== Rab4a (Ras-related protein Rab-4A) in Rattus norvegicus ==

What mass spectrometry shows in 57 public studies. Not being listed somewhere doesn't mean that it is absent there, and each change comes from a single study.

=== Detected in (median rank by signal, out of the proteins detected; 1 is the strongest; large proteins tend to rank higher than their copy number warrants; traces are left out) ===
- spinal cord  rank 680 of 5500 (4 studies, 410 to 4600)
- cerebral cortex  rank 900 of 3900 (1 study)
- INS-1 832/13 cells  rank 860 of 3200 (1 study)
- lateral septum  rank 1200 of 3800 (1 study)
- INS-1E cells  rank 2400 of 10000 (1 study)
- cerebellum molecular layer  rank 1700 of 5100 (1 study)
- cultured neuronal cells  rank 2000 of 6300 (1 study)
- PC12 cells  rank 1600 of 3900 (1 study)
- atrial cardiomyocytes  rank 1700 of 4400 (1 study)
- hippocampus  rank 1900 of 5200 (6 studies, 910 to 2800)
- cortical neurons  rank 1600 of 3300 (2 studies, 1000 to 2200)
- trigeminal ganglion  rank 2000 of 4800 (1 study)
- cardiomyocytes  rank 2100 of 5500 (1 study)
- cerebellar white matter  rank 2100 of 4900 (1 study)
- primitive heart tube  rank 2700 of 7100 (1 study)
- heart primordium  rank 2800 of 7200 (1 study)
- medial amygdala  rank 2200 of 4500 (1 study)
- heart  rank 2200 of 4500 (6 studies, 1300 to 2500)
- oligodendrocyte precursor cells  rank 2000 of 3400 (1 study)
- brain  rank 2000 of 3300 (8 studies, middle half 1400 to 2200)
- medial prefrontal cortex  rank 2400 of 4500 (1 study)
- prostate  rank 2300 of 3900 (1 study)
- R28 cells  rank 2400 of 4200 (1 study)
- nucleus accumbens  rank 2800 of 5900 (2 studies, 2700 to 3000)
- right atrium  rank 2800 of 5700 (1 study)
- heart left ventricle  rank 2200 of 3400 (3 studies, 1800 to 2300)
- kidney  rank 3300 of 7600 (2 studies, 2600 to 4000)
- left atrium  rank 2800 of 5600 (1 study)
- frontal cortex  rank 2900 of 5800 (2 studies, 2200 to 3700)
- right ventricle  rank 3000 of 5300 (1 study)
- neurointermediate lobe of pituitary  rank 3600 of 7400 (2 studies, 3500 to 3700)
- left ventricle  rank 3100 of 5400 (1 study)
- kidney tubules  rank 3400 of 5900 (1 study)
- INS-1 cells  rank 3300 of 5000 (1 study)
- NR8383 cells  rank 4000 of 6000 (1 study)
- bone marrow mesenchymal stromal cells  rank 4800 of 7300 (1 study)

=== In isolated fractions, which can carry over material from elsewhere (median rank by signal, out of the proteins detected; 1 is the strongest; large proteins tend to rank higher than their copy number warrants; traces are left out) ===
- brain, synaptic vesicles  rank 110 of 2300 (2 studies, 45 to 170)
- INS-1E cells, membranes  rank 2200 of 9300 (1 study)
- INS-1E cells, nucleus  rank 2700 of 9300 (1 study)

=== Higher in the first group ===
- 3 days of differentiation vs undifferentiated myoblasts, in membrane-enriched fraction of rat L6 myoblast cell line differentiated into myotubes: 1.4x (n=3)
- 7-day myotubes vs undifferentiated myoblasts, in membrane-enriched fraction of rat L6 myoblast cell line differentiated into myotubes: 1.5x (n=3)

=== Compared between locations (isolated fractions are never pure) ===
- synaptic vesicle fraction vs synaptosome fraction, in Rattus norvegicus brain: 8.9x higher (n=3)
- brain vs liver, in Rattus norvegicus: quantified only in brain (n=3)
- cytoplasm vs total lysate, in Rattus norvegicus INS-1E cells: 1.9x lower (n=3)
- liver vs brain, in Rattus norvegicus: 9.6x lower (n=8, technical repeats)